# DENND1B – DENN domain-containing protein 1B in Homo sapiens

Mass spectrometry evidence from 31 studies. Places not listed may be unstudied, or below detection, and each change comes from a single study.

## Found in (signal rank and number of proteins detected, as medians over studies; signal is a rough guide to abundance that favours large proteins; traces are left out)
- iPSC-derived macrophages; no. 3600 of 9100 (1 study)
- LNCaP cells; no. 3600 of 8800 (1 study)
- MM.1S cells; no. 3400 of 6900 (4 studies, 2800 to 3700)
- mature monocyte-derived dendritic cells (Homo sapiens with human herpesvirus 2); no. 2600 of 3800 (1 study)
- Jurkat cells; no. 4000 of 8100 (2 studies, 3900 to 4000)
- lymphoma cell lines; no. 4600 of 9100 (1 study)
- colon organoids; no. 4600 of 6800 (1 study)
- iPSC-derived microglia; no. 4500 of 6500 (1 study)
- OPM-2 cells; no. 5300 of 8100 (1 study)
- H441 cells; no. 5100 of 7600 (1 study)
- NCI-H660 cells; no. 5900 of 9500 (1 study)
- NCI-H929 cells; no. 5600 of 8500 (1 study)
- LS180 cells; no. 6600 of 11000 (1 study)
- prostate cancer cells; no. 6700 of 9600 (1 study)
- MDA-MB-468 cells; no. 7300 of 11000 (1 study)
- Huh7 cells; no. 7500 of 11000 (1 study)
- HEK293 cells; no. 7600 of 11000 (1 study)

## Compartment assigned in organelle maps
- cytosol; NCI-H727 cells

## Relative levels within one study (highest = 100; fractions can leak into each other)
- HCC70 cells 100, LCC2 cells 48, HCC1954 cells 48, SK-BR-3 cells 47, down to BT-549 cells 27
- MDA-MB-453 cells 100, SUM185PE cells 43, MDA-MB-468 cells 28, HCC1599 cells 27, down to BT-549 cells 18
- TALL-104 cells 100, ALL-SIL cells 99, KARPAS-45 cells 97, MOLT-16 cells 95, down to 697 cells 11

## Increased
- human stem cell-derived lung alveolar type II epithelial cells; nsp15 H235A EndoU mutant vs wild-type SARS-CoV-2 (72 h): quantified only in H235A 72h (n=3)
- surgically resected breast tissue from patients with triple-negative breast cancer; triple-negative breast tumor vs matched adjacent non-tumor tissue: 2.2× (n=9)
- H9 human embryonic stem cells differentiating into induced neurons by NGN2 induction; day 2 vs day 0 of neuronal differentiation: 1.7× (n=2)
- H9 human embryonic stem cells differentiating into induced neurons by NGN2 induction; day 4 vs day 0 of neuronal differentiation: 3.4× (n=2)
- H9 human embryonic stem cells differentiating into induced neurons by NGN2 induction; day 6 vs day 0 of neuronal differentiation: 4.6× (n=2)
- H9 human embryonic stem cells differentiating into induced neurons by NGN2 induction; day 8 vs day 0 of neuronal differentiation: 5.4× (n=2); this study has 2 more such comparisons
- human iPSC-derived cells carrying doxycycline-inducible NGN2, cultured feeder-free; day 7 of neuronal induction vs undifferentiated iPSCs: quantified only in Day 7 neurons (n=3)
- human iPSC-derived cells carrying doxycycline-inducible NGN2, cultured feeder-free; day 14 of neuronal induction vs undifferentiated iPSCs: quantified only in Day 14 neurons (n=3)
- human ReNcell neural stem cells differentiated into neurons; day 8 vs day 0 of neuronal induction, 2D culture: 1.6× (n=2)
- human ReNcell neural stem cells differentiated into neurons; day 8 vs day 0 of neuronal induction, 3D culture: 1.4× (n=2)
- human U1 promonocytic cells latently infected with HIV-1; DON vs untreated: 1.4× (n=3)
- human U937 promonocytic cells; DON plus prostratin vs untreated: 1.4× (n=3)

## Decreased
- human HEK293 wild-type cells; hypoxia (1% O2, 1 week) vs normoxia (21% O2): quantified only in Normoxia (n=3)
- tissue-engineered human veins; reconditioning with whole blood vs decellularized: 1.3× (n=15)

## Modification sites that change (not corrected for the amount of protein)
- S596 phosphorylation (Q6P3S1): human HaCaT cells; 10% serum (10 min) vs untreated: 1.9× higher (n=4)
- S652 phosphorylation (Q6P3S1): human BL-2 Burkitt lymphoma cells; 30 min anti-IgM stimulation vs unstimulated, both with DMSO solvent: 2.1× lower (n=2)
- S652 phosphorylation (Q6P3S1): human DLD-1 cells; 10% serum (10 min) vs untreated: 7.9× lower (n=4)
- S653 phosphorylation (Q6P3S1): human BL-2 Burkitt lymphoma cells; 30 min anti-IgM stimulation vs unstimulated, both with DMSO solvent: 2.1× higher (n=2)
- S653 phosphorylation (Q6P3S1): human DLD-1 cells; 10% serum (10 min) vs untreated: 2.1× higher (n=4)
- S653 phosphorylation (Q6P3S1): human HaCaT cells; 10% serum (10 min) vs untreated: 2.4× higher (n=4)